**Oryza sativa Os01g0730300 – Trehalose 6-phosphate phosphatase**

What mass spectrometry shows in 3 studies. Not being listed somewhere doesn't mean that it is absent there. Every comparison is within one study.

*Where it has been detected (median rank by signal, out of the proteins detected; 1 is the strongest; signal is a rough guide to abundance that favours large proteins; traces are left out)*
seed — #1100 of 6000 (1 study)
leaf — #4100 of 7500 (3 studies, 2000 to 4800)

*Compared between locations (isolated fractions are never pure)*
Oryza sativa | seed vs leaf | 5.9-fold higher (n=3)